Title: Ndrg4 Protein NDRG4 in Rattus norvegicus

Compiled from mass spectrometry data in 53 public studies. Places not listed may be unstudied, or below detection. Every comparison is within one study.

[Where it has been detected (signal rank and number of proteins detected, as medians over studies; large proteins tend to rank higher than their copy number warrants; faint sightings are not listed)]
* cerebellar white matter: no. 320 of 4900 (1 study)
* cerebellum molecular layer: no. 540 of 5100 (1 study)
* medial amygdala: no. 610 of 4500 (1 study)
* spinal cord: no. 730 of 5500 (4 studies, 490 to 1300)
* cortical neurons: no. 690 of 4700 (1 study)
* hippocampus: no. 830 of 4200 (10 studies, middle half 640 to 1100)
* neocortex: no. 790 of 3300 (1 study)
* lateral septum: no. 900 of 3800 (1 study)
* brain: no. 870 of 3100 (8 studies, middle half 670 to 1000)
* trigeminal ganglion: no. 1200 of 4800 (1 study)
* cultured neuronal cells: no. 1600 of 6300 (1 study)
* frontal cortex: no. 1500 of 5800 (2 studies, 730 to 2300)
* nucleus accumbens: no. 1900 of 5900 (2 studies, 1200 to 2600)
* spinal dorsal horn: no. 1100 of 1700 (1 study)
* PC12 cells: no. 1600 of 2700 (2 studies, 1200 to 1900)
* heart: no. 2000 of 4400 (6 studies, 1000 to 2300)
* medial prefrontal cortex: no. 2100 of 4500 (1 study)
* left ventricle: no. 2300 of 5400 (1 study)
* neurointermediate lobe of pituitary: no. 2800 of 7400 (2 studies, 2000 to 3500)
* right ventricle: no. 2500 of 5300 (1 study)
* heart left ventricle: no. 2100 of 3900 (1 study)
* cerebral cortex: no. 2200 of 3900 (1 study)
* cardiomyocytes: no. 2500 of 4700 (2 studies, 2300 to 2800)
* right atrium: no. 3100 of 5700 (1 study)
* primitive heart tube: no. 3700 of 7100 (1 study)
* left atrium: no. 3300 of 5600 (1 study)
* INS-1E cells: no. 5400 of 10000 (1 study)

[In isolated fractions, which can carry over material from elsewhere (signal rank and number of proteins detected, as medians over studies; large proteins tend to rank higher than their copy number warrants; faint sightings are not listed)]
* prefrontal cortex, synaptosomes: no. 500 of 1800 (1 study)
* striatum, membranes: no. 690 of 2400 (1 study)
* brain, synaptic vesicles: no. 820 of 3200 (1 study)

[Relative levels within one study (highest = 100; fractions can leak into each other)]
* brain 100, heart 21
* fractions of INS-1E cells: cytoplasm 100, whole 32, membranes 24, nucleus 23

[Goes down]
* Tbx18 transduction vs GFP transduction [neonatal rat ventricular myocytes in culture]: 1.9x (n=5)

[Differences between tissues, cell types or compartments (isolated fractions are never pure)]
* synaptic vesicle fraction vs synaptosome fraction [Rattus norvegicus brain]: 1.7x lower (n=3)
* brain vs liver [Rattus norvegicus]: quantified only in brain (n=3)
* cytoplasm vs total lysate [Rattus norvegicus INS-1E cells]: 2.1x higher (n=3)
* membrane fraction vs total lysate [Rattus norvegicus INS-1E cells]: 1.6x lower (n=3)
* left atrium vs left ventricle [heart tissue of rats]: 2.4x lower (n=3)
* liver vs brain [Rattus norvegicus]: quantified only in brain (n=8, technical repeats)